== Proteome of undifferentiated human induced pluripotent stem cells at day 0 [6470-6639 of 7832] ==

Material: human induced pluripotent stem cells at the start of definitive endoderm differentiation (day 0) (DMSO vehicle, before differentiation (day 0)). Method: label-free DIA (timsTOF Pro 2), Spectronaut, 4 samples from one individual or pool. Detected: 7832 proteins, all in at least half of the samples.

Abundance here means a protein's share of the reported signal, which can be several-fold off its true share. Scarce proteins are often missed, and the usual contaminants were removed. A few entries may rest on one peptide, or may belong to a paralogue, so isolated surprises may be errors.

{"Gene name": "TAF10", "Protein name": "Transcription initiation factor TFIID subunit 10", "Abundance (ppm)": 15, "Seen in": "4/4"}
{"Gene name": "BAG4", "Protein name": "BAG family molecular chaperone regulator 4", "Abundance (ppm)": 15, "Seen in": "4/4"}
{"Gene name": "GCAT", "Protein name": "2-amino-3-ketobutyrate coenzyme A ligase, mitochondrial", "Abundance (ppm)": 15, "Seen in": "4/4"}
{"Gene name": "HDAC6", "Protein name": "Protein deacetylase HDAC6", "Abundance (ppm)": 15, "Seen in": "4/4"}
{"Gene name": "LTO1", "Protein name": "Protein LTO1 homolog", "Abundance (ppm)": 15, "Seen in": "4/4"}
{"Gene name": "TXN2", "Protein name": "Thioredoxin, mitochondrial", "Abundance (ppm)": 15, "Seen in": "4/4"}
{"Gene name": "GLRX", "Protein name": "Glutaredoxin-1", "Abundance (ppm)": 15, "Seen in": "4/4"}
{"Gene name": "EPB41L4B", "Protein name": "Band 4.1-like protein 4B", "Abundance (ppm)": 15, "Seen in": "4/4"}
{"Gene name": "R3HCC1L", "Protein name": "Coiled-coil domain-containing protein R3HCC1L", "Abundance (ppm)": 15, "Seen in": "4/4"}
{"Gene name": "ELOVL1", "Protein name": "Very long chain fatty acid elongase 1", "Abundance (ppm)": 15, "Seen in": "4/4"}
{"Gene name": "SPTY2D1", "Protein name": "Protein SPT2 homolog", "Abundance (ppm)": 15, "Seen in": "4/4"}
{"Gene name": "CACNA2D2", "Protein name": "Voltage-dependent calcium channel subunit alpha-2/delta-2", "Abundance (ppm)": 15, "Seen in": "4/4"}
{"Gene name": "PHACTR2", "Protein name": "Phosphatase and actin regulator 2", "Abundance (ppm)": 15, "Seen in": "4/4"}
{"Gene name": "CHKB", "Protein name": "Choline/ethanolamine kinase", "Abundance (ppm)": 15, "Seen in": "4/4"}
{"Gene name": "EPN2", "Protein name": "Epsin-2", "Abundance (ppm)": 15, "Seen in": "4/4"}
{"Gene name": "GPR143", "Protein name": "G-protein coupled receptor 143", "Abundance (ppm)": 15, "Seen in": "4/4"}
{"Gene name": "SOS2", "Protein name": "Son of sevenless homolog 2", "Abundance (ppm)": 15, "Seen in": "4/4"}
{"Gene name": "ZNF101", "Protein name": "Zinc finger protein 101", "Abundance (ppm)": 15, "Seen in": "4/4"}
{"Gene name": "MTNAP1", "Protein name": "Mitochondrial nucleoid-associated protein 1", "Abundance (ppm)": 15, "Seen in": "4/4"}
{"Gene name": "ARHGEF11", "Protein name": "Rho guanine nucleotide exchange factor 11", "Abundance (ppm)": 15, "Seen in": "4/4"}
{"Gene name": "TMEM30A", "Protein name": "Cell cycle control protein 50A", "Abundance (ppm)": 15, "Seen in": "4/4"}
{"Gene name": "BTRC", "Protein name": "F-box/WD repeat-containing protein 1A", "Abundance (ppm)": 15, "Seen in": "4/4"}
{"Gene name": "MAP3K20", "Protein name": "Mitogen-activated protein kinase kinase kinase 20", "Abundance (ppm)": 15, "Seen in": "4/4"}
{"Gene name": "LDLR", "Protein name": "Low-density lipoprotein receptor", "Abundance (ppm)": 15, "Seen in": "4/4"}
{"Gene name": "TYRO3", "Protein name": "Tyrosine-protein kinase receptor TYRO3", "Abundance (ppm)": 15, "Seen in": "4/4"}
{"Gene name": "SPATA20", "Protein name": "Spermatogenesis-associated protein 20", "Abundance (ppm)": 15, "Seen in": "4/4"}
{"Gene name": "DENND4C", "Protein name": "DENN domain-containing protein 4C", "Abundance (ppm)": 15, "Seen in": "4/4"}
{"Gene name": "TIMP1", "Protein name": "Metalloproteinase inhibitor 1", "Abundance (ppm)": 15, "Seen in": "4/4"}
{"Gene name": "PEX26", "Protein name": "Peroxisome assembly protein 26", "Abundance (ppm)": 15, "Seen in": "4/4"}
{"Gene name": "SEPHS2", "Protein name": "Selenide, water dikinase 2", "Abundance (ppm)": 15, "Seen in": "4/4"}
{"Gene name": "ZCCHC17", "Protein name": "Zinc finger CCHC domain-containing protein 17", "Abundance (ppm)": 15, "Seen in": "4/4"}
{"Gene name": "DOLPP1", "Protein name": "Dolichyldiphosphatase 1", "Abundance (ppm)": 15, "Seen in": "4/4"}
{"Gene name": "COX11", "Protein name": "Cytochrome c oxidase assembly protein COX11, mitochondrial", "Abundance (ppm)": 15, "Seen in": "4/4"}
{"Gene name": "FIZ1", "Protein name": "Flt3-interacting zinc finger protein 1", "Abundance (ppm)": 15, "Seen in": "4/4"}
{"Gene name": "HIGD1A", "Protein name": "HIG1 domain family member 1A, mitochondrial", "Abundance (ppm)": 15, "Seen in": "4/4"}
{"Gene name": "RAI1", "Protein name": "Retinoic acid-induced protein 1", "Abundance (ppm)": 15, "Seen in": "3/4"}
{"Gene name": "ABHD4", "Protein name": "(Lyso)-N-acylphosphatidylethanolamine lipase", "Abundance (ppm)": 15, "Seen in": "4/4"}
{"Gene name": "MFHAS1", "Protein name": "Malignant fibrous histiocytoma-amplified sequence 1", "Abundance (ppm)": 15, "Seen in": "4/4"}
{"Gene name": "NPTX1", "Protein name": "Neuronal pentraxin-1", "Abundance (ppm)": 15, "Seen in": "4/4"}
{"Gene name": "RFWD3", "Protein name": "E3 ubiquitin-protein ligase RFWD3", "Abundance (ppm)": 15, "Seen in": "4/4"}
{"Gene name": "TRMT61B", "Protein name": "tRNA (adenine(58)-N(1))-methyltransferase, mitochondrial", "Abundance (ppm)": 15, "Seen in": "4/4"}
{"Gene name": "CHD5", "Protein name": "Chromodomain-helicase-DNA-binding protein 5", "Abundance (ppm)": 15, "Seen in": "3/4"}
{"Gene name": "LPIN1", "Protein name": "Phosphatidate phosphatase LPIN1", "Abundance (ppm)": 15, "Seen in": "4/4"}
{"Gene name": "GALNT17", "Protein name": "Polypeptide N-acetylgalactosaminyltransferase 17", "Abundance (ppm)": 15, "Seen in": "4/4"}
{"Gene name": "ZNF830", "Protein name": "Zinc finger protein 830", "Abundance (ppm)": 15, "Seen in": "4/4"}
{"Gene name": "GAB1", "Protein name": "GRB2-associated-binding protein 1", "Abundance (ppm)": 15, "Seen in": "4/4"}
{"Gene name": "HIC2", "Protein name": "Hypermethylated in cancer 2 protein", "Abundance (ppm)": 15, "Seen in": "4/4"}
{"Gene name": "DPAGT1", "Protein name": "UDP-N-acetylglucosamine--dolichyl-phosphate N-acetylglucosaminephosphotransferase", "Abundance (ppm)": 15, "Seen in": "4/4"}
{"Gene name": "DOCK4", "Protein name": "Dedicator of cytokinesis protein 4", "Abundance (ppm)": 15, "Seen in": "4/4"}
{"Gene name": "NUDT15", "Protein name": "Nucleotide triphosphate diphosphatase NUDT15", "Abundance (ppm)": 15, "Seen in": "4/4"}
{"Gene name": "WWC2", "Protein name": "Protein WWC2", "Abundance (ppm)": 15, "Seen in": "4/4"}
{"Gene name": "PABIR1", "Protein name": "PPP2R1A-PPP2R2A-interacting phosphatase regulator 1", "Abundance (ppm)": 15, "Seen in": "4/4"}
{"Gene name": "COX18", "Protein name": "Cytochrome c oxidase assembly protein COX18, mitochondrial", "Abundance (ppm)": 15, "Seen in": "4/4"}
{"Gene name": "FAM3A", "Protein name": "Protein FAM3A", "Abundance (ppm)": 15, "Seen in": "4/4"}
{"Gene name": "TMT1B", "Protein name": "Thiol S-methyltransferase TMT1B", "Abundance (ppm)": 15, "Seen in": "4/4"}
{"Gene name": "MKNK1", "Protein name": "MAP kinase-interacting serine/threonine-protein kinase 1", "Abundance (ppm)": 15, "Seen in": "4/4"}
{"Gene name": "WDSUB1", "Protein name": "WD repeat, SAM and U-box domain-containing protein 1", "Abundance (ppm)": 15, "Seen in": "4/4"}
{"Gene name": "USP34", "Protein name": "Ubiquitin carboxyl-terminal hydrolase 34", "Abundance (ppm)": 15, "Seen in": "4/4"}
{"Gene name": "CPXM1", "Protein name": "Probable carboxypeptidase X1", "Abundance (ppm)": 15, "Seen in": "4/4"}
{"Gene name": "COL14A1", "Protein name": "Collagen alpha-1(XIV) chain", "Abundance (ppm)": 15, "Seen in": "4/4"}
{"Gene name": "WDTC1", "Protein name": "WD and tetratricopeptide repeats protein 1", "Abundance (ppm)": 15, "Seen in": "4/4"}
{"Gene name": "ZMYND11", "Protein name": "Zinc finger MYND domain-containing protein 11", "Abundance (ppm)": 15, "Seen in": "4/4"}
{"Gene name": "EFCAB6", "Protein name": "EF-hand calcium-binding domain-containing protein 6", "Abundance (ppm)": 15, "Seen in": "4/4"}
{"Gene name": "NSMAF", "Protein name": "Protein FAN", "Abundance (ppm)": 15, "Seen in": "4/4"}
{"Gene name": "IGSF3", "Protein name": "Immunoglobulin superfamily member 3", "Abundance (ppm)": 15, "Seen in": "4/4"}
{"Gene name": "CERS6", "Protein name": "Ceramide synthase 6", "Abundance (ppm)": 15, "Seen in": "4/4"}
{"Gene name": "CLCN6", "Protein name": "H(+)/Cl(-) exchange transporter 6", "Abundance (ppm)": 15, "Seen in": "4/4"}
{"Gene name": "PABPC5", "Protein name": "Polyadenylate-binding protein 5", "Abundance (ppm)": 15, "Seen in": "4/4"}
{"Gene name": "TXNDC16", "Protein name": "Thioredoxin domain-containing protein 16", "Abundance (ppm)": 15, "Seen in": "4/4"}
{"Gene name": "UBOX5", "Protein name": "RING finger protein 37", "Abundance (ppm)": 15, "Seen in": "4/4"}
{"Gene name": "SDC4", "Protein name": "Syndecan-4", "Abundance (ppm)": 15, "Seen in": "4/4"}
{"Gene name": "RBM4B", "Protein name": "RNA-binding protein 4B", "Abundance (ppm)": 15, "Seen in": "4/4"}
{"Gene name": "SLC35F6", "Protein name": "Solute carrier family 35 member F6", "Abundance (ppm)": 14, "Seen in": "4/4"}
{"Gene name": "UVRAG", "Protein name": "UV radiation resistance-associated gene protein", "Abundance (ppm)": 14, "Seen in": "4/4"}
{"Gene name": "KRT7", "Protein name": "Keratin, type II cytoskeletal 7", "Abundance (ppm)": 14, "Seen in": "4/4"}
{"Gene name": "AHDC1", "Protein name": "Transcription factor Gibbin", "Abundance (ppm)": 14, "Seen in": "4/4"}
{"Gene name": "EPS8", "Protein name": "Epidermal growth factor receptor kinase substrate 8", "Abundance (ppm)": 14, "Seen in": "3/4"}
{"Gene name": "ZNF787", "Protein name": "Zinc finger protein 787", "Abundance (ppm)": 14, "Seen in": "4/4"}
{"Gene name": "S100PBP", "Protein name": "S100P-binding protein", "Abundance (ppm)": 14, "Seen in": "4/4"}
{"Gene name": "SLC38A9", "Protein name": "Neutral amino acid transporter 9", "Abundance (ppm)": 14, "Seen in": "4/4"}
{"Gene name": "VHL", "Protein name": "von Hippel-Lindau disease tumor suppressor", "Abundance (ppm)": 14, "Seen in": "4/4"}
{"Gene name": "GSTM2", "Protein name": "Glutathione S-transferase Mu 2", "Abundance (ppm)": 14, "Seen in": "4/4"}
{"Gene name": "AP5Z1", "Protein name": "AP-5 complex subunit zeta-1", "Abundance (ppm)": 14, "Seen in": "4/4"}
{"Gene name": "ACBD5", "Protein name": "Acyl-CoA-binding domain-containing protein 5", "Abundance (ppm)": 14, "Seen in": "4/4"}
{"Gene name": "CENPQ", "Protein name": "Centromere protein Q", "Abundance (ppm)": 14, "Seen in": "4/4"}
{"Gene name": "AKAP10", "Protein name": "A-kinase anchor protein 10, mitochondrial", "Abundance (ppm)": 14, "Seen in": "4/4"}
{"Gene name": "NCAPD3", "Protein name": "Condensin-2 complex subunit D3", "Abundance (ppm)": 14, "Seen in": "4/4"}
{"Gene name": "CUL7", "Protein name": "Cullin-7", "Abundance (ppm)": 14, "Seen in": "4/4"}
{"Gene name": "MRTFA", "Protein name": "Myocardin-related transcription factor A", "Abundance (ppm)": 14, "Seen in": "4/4"}
{"Gene name": "ZP1", "Protein name": "Zona pellucida sperm-binding protein 1", "Abundance (ppm)": 14, "Seen in": "4/4"}
{"Gene name": "ZNFX1", "Protein name": "NFX1-type zinc finger-containing protein 1", "Abundance (ppm)": 14, "Seen in": "4/4"}
{"Gene name": "SWAP70", "Protein name": "Switch-associated protein 70", "Abundance (ppm)": 14, "Seen in": "4/4"}
{"Gene name": "MAFG", "Protein name": "Transcription factor MafG", "Abundance (ppm)": 14, "Seen in": "4/4"}
{"Gene name": "PANX1", "Protein name": "Pannexin-1", "Abundance (ppm)": 14, "Seen in": "4/4"}
{"Gene name": "SMYD4", "Protein name": "Protein-lysine N-methyltransferase SMYD4", "Abundance (ppm)": 14, "Seen in": "4/4"}
{"Gene name": "BANP", "Protein name": "Protein BANP", "Abundance (ppm)": 14, "Seen in": "4/4"}
{"Gene name": "DALRD3", "Protein name": "DALR anticodon-binding domain-containing protein 3", "Abundance (ppm)": 14, "Seen in": "4/4"}
{"Gene name": "ZNF668", "Protein name": "Zinc finger protein 668", "Abundance (ppm)": 14, "Seen in": "4/4"}
{"Gene name": "ATP1A3", "Protein name": "Sodium/potassium-transporting ATPase subunit alpha-3", "Abundance (ppm)": 14, "Seen in": "4/4"}
{"Gene name": "GAB2", "Protein name": "GRB2-associated-binding protein 2", "Abundance (ppm)": 14, "Seen in": "4/4"}
{"Gene name": "KIAA1671", "Protein name": "Uncharacterized protein KIAA1671", "Abundance (ppm)": 14, "Seen in": "4/4"}
{"Gene name": "NIPA1", "Protein name": "Magnesium transporter NIPA1", "Abundance (ppm)": 14, "Seen in": "4/4"}
{"Gene name": "POLR2D", "Protein name": "DNA-directed RNA polymerase II subunit RPB4", "Abundance (ppm)": 14, "Seen in": "4/4"}
{"Gene name": "DKK3", "Protein name": "Dickkopf-related protein 3", "Abundance (ppm)": 14, "Seen in": "4/4"}
{"Gene name": "ABHD14B", "Protein name": "Putative protein-lysine deacylase ABHD14B", "Abundance (ppm)": 14, "Seen in": "4/4"}
{"Gene name": "RAD9A", "Protein name": "Cell cycle checkpoint control protein RAD9A", "Abundance (ppm)": 14, "Seen in": "4/4"}
{"Gene name": "LRIF1", "Protein name": "Ligand-dependent nuclear receptor-interacting factor 1", "Abundance (ppm)": 14, "Seen in": "4/4"}
{"Gene name": "DVL1", "Protein name": "Segment polarity protein dishevelled homolog DVL-1", "Abundance (ppm)": 14, "Seen in": "4/4"}
{"Gene name": "SORBS2", "Protein name": "Sorbin and SH3 domain-containing protein 2", "Abundance (ppm)": 14, "Seen in": "4/4"}
{"Gene name": "IRF2BP2", "Protein name": "Interferon regulatory factor 2-binding protein 2", "Abundance (ppm)": 14, "Seen in": "4/4"}
{"Gene name": "LIN9", "Protein name": "Protein lin-9 homolog", "Abundance (ppm)": 14, "Seen in": "4/4"}
{"Gene name": "GDPD2", "Protein name": "Glycerophosphoinositol inositolphosphodiesterase GDPD2", "Abundance (ppm)": 14, "Seen in": "4/4"}
{"Gene name": "MYCBP2", "Protein name": "E3 ubiquitin-protein ligase MYCBP2", "Abundance (ppm)": 14, "Seen in": "4/4"}
{"Gene name": "SP3", "Protein name": "Transcription factor Sp3", "Abundance (ppm)": 14, "Seen in": "4/4"}
{"Gene name": "KLHDC2", "Protein name": "Kelch domain-containing protein 2", "Abundance (ppm)": 14, "Seen in": "4/4"}
{"Gene name": "AP5S1", "Protein name": "AP-5 complex subunit sigma-1", "Abundance (ppm)": 14, "Seen in": "4/4"}
{"Gene name": "ERBIN", "Protein name": "Erbin", "Abundance (ppm)": 14, "Seen in": "4/4"}
{"Gene name": "ELF2", "Protein name": "ETS-related transcription factor Elf-2", "Abundance (ppm)": 14, "Seen in": "4/4"}
{"Gene name": "SREBF2", "Protein name": "Sterol regulatory element-binding protein 2", "Abundance (ppm)": 14, "Seen in": "4/4"}
{"Gene name": "CCDC71", "Protein name": "Coiled-coil domain-containing protein 71", "Abundance (ppm)": 14, "Seen in": "4/4"}
{"Gene name": "FASTKD1", "Protein name": "FAST kinase domain-containing protein 1, mitochondrial", "Abundance (ppm)": 14, "Seen in": "4/4"}
{"Gene name": "NSMCE1", "Protein name": "Non-structural maintenance of chromosomes element 1 homolog", "Abundance (ppm)": 14, "Seen in": "4/4"}
{"Gene name": "GALC", "Protein name": "Galactocerebrosidase", "Abundance (ppm)": 14, "Seen in": "4/4"}
{"Gene name": "ELP4", "Protein name": "Elongator complex protein 4", "Abundance (ppm)": 14, "Seen in": "4/4"}
{"Gene name": "NEFL", "Protein name": "Neurofilament light polypeptide", "Abundance (ppm)": 14, "Seen in": "4/4"}
{"Gene name": "BPNT2", "Protein name": "Golgi-resident adenosine 3',5'-bisphosphate 3'-phosphatase", "Abundance (ppm)": 14, "Seen in": "4/4"}
{"Gene name": "RHBDD2", "Protein name": "Rhomboid domain-containing protein 2", "Abundance (ppm)": 14, "Seen in": "4/4"}
{"Gene name": "GTPBP10", "Protein name": "GTP-binding protein 10", "Abundance (ppm)": 14, "Seen in": "4/4"}
{"Gene name": "NUB1", "Protein name": "NEDD8 ultimate buster 1", "Abundance (ppm)": 14, "Seen in": "4/4"}
{"Gene name": "SMG7", "Protein name": "Nonsense-mediated mRNA decay factor SMG7", "Abundance (ppm)": 14, "Seen in": "4/4"}
{"Gene name": "ANTXR1", "Protein name": "Anthrax toxin receptor 1", "Abundance (ppm)": 14, "Seen in": "4/4"}
{"Gene name": "ZNF195", "Protein name": "Zinc finger protein 195", "Abundance (ppm)": 14, "Seen in": "4/4"}
{"Gene name": "MTMR10", "Protein name": "Myotubularin-related protein 10", "Abundance (ppm)": 14, "Seen in": "4/4"}
{"Gene name": "FBXW4", "Protein name": "F-box/WD repeat-containing protein 4", "Abundance (ppm)": 14, "Seen in": "4/4"}
{"Gene name": "TMEM222", "Protein name": "Transmembrane protein 222", "Abundance (ppm)": 14, "Seen in": "4/4"}
{"Gene name": "SPPL2A", "Protein name": "Signal peptide peptidase-like 2A", "Abundance (ppm)": 14, "Seen in": "4/4"}
{"Gene name": "CCND2", "Protein name": "G1/S-specific cyclin-D2", "Abundance (ppm)": 14, "Seen in": "4/4"}
{"Gene name": "VPS26C", "Protein name": "Vacuolar protein sorting-associated protein 26C", "Abundance (ppm)": 14, "Seen in": "4/4"}
{"Gene name": "ASAP1", "Protein name": "Arf-GAP with SH3 domain, ANK repeat and PH domain-containing protein 1", "Abundance (ppm)": 14, "Seen in": "4/4"}
{"Gene name": "KNDC1", "Protein name": "Kinase non-catalytic C-lobe domain-containing protein 1", "Abundance (ppm)": 14, "Seen in": "4/4"}
{"Gene name": "POM121C", "Protein name": "Nuclear envelope pore membrane protein POM 121C", "Abundance (ppm)": 14, "Seen in": "4/4"}
{"Gene name": "ZC3H13", "Protein name": "Zinc finger CCCH domain-containing protein 13", "Abundance (ppm)": 14, "Seen in": "4/4"}
{"Gene name": "XPR1", "Protein name": "Solute carrier family 53 member 1", "Abundance (ppm)": 14, "Seen in": "4/4"}
{"Gene name": "RAB17", "Protein name": "Ras-related protein Rab-17", "Abundance (ppm)": 14, "Seen in": "4/4"}
{"Gene name": "LRAT", "Protein name": "Lecithin retinol acyltransferase", "Abundance (ppm)": 14, "Seen in": "4/4"}
{"Gene name": "TTC39B", "Protein name": "Tetratricopeptide repeat protein 39B", "Abundance (ppm)": 14, "Seen in": "4/4"}
{"Gene name": "BID", "Protein name": "BH3-interacting domain death agonist", "Abundance (ppm)": 14, "Seen in": "4/4"}
{"Gene name": "GMEB1", "Protein name": "Glucocorticoid modulatory element-binding protein 1", "Abundance (ppm)": 14, "Seen in": "4/4"}
{"Gene name": "C3P1", "Protein name": "Putative protein C3P1", "Abundance (ppm)": 14, "Seen in": "3/4"}
{"Gene name": "WDR76", "Protein name": "WD repeat-containing protein 76", "Abundance (ppm)": 14, "Seen in": "4/4"}
{"Gene name": "LIMK2", "Protein name": "LIM domain kinase 2", "Abundance (ppm)": 14, "Seen in": "4/4"}
{"Gene name": "CAPN5", "Protein name": "Calpain-5", "Abundance (ppm)": 14, "Seen in": "4/4"}
{"Gene name": "CCDC117", "Protein name": "Coiled-coil domain-containing protein 117", "Abundance (ppm)": 14, "Seen in": "4/4"}
{"Gene name": "APBA2", "Protein name": "Amyloid-beta A4 precursor protein-binding family A member 2", "Abundance (ppm)": 14, "Seen in": "4/4"}
{"Gene name": "ABCD1", "Protein name": "ATP-binding cassette sub-family D member 1", "Abundance (ppm)": 14, "Seen in": "4/4"}
{"Gene name": "THEM6", "Protein name": "Protein THEM6", "Abundance (ppm)": 14, "Seen in": "4/4"}
{"Gene name": "MBIP", "Protein name": "MAP3K12-binding inhibitory protein 1", "Abundance (ppm)": 14, "Seen in": "4/4"}
{"Gene name": "RIOK3", "Protein name": "Serine/threonine-protein kinase RIO3", "Abundance (ppm)": 14, "Seen in": "4/4"}
{"Gene name": "CCDC127", "Protein name": "Coiled-coil domain-containing protein 127", "Abundance (ppm)": 14, "Seen in": "4/4"}
{"Gene name": "ZNF512B", "Protein name": "Zinc finger protein 512B", "Abundance (ppm)": 14, "Seen in": "4/4"}
{"Gene name": "PPP1R12C", "Protein name": "Protein phosphatase 1 regulatory subunit 12C", "Abundance (ppm)": 14, "Seen in": "4/4"}
{"Gene name": "LIMCH1", "Protein name": "LIM and calponin homology domains-containing protein 1", "Abundance (ppm)": 14, "Seen in": "3/4"}
{"Gene name": "ANKRD52", "Protein name": "Serine/threonine-protein phosphatase 6 regulatory ankyrin repeat subunit C", "Abundance (ppm)": 14, "Seen in": "4/4"}
{"Gene name": "B9D1", "Protein name": "B9 domain-containing protein 1", "Abundance (ppm)": 14, "Seen in": "4/4"}
{"Gene name": "NDRG1", "Protein name": "Protein NDRG1", "Abundance (ppm)": 14, "Seen in": "4/4"}
{"Gene name": "KIF3A", "Protein name": "Kinesin-like protein KIF3A", "Abundance (ppm)": 14, "Seen in": "4/4"}
{"Gene name": "FOXRED1", "Protein name": "FAD-dependent oxidoreductase domain-containing protein 1", "Abundance (ppm)": 14, "Seen in": "4/4"}
{"Gene name": "ADGRL1", "Protein name": "Adhesion G protein-coupled receptor L1", "Abundance (ppm)": 14, "Seen in": "4/4"}
{"Gene name": "TUT7", "Protein name": "Terminal uridylyltransferase 7", "Abundance (ppm)": 14, "Seen in": "4/4"}
{"Gene name": "PHF20L1", "Protein name": "PHD finger protein 20-like protein 1", "Abundance (ppm)": 14, "Seen in": "4/4"}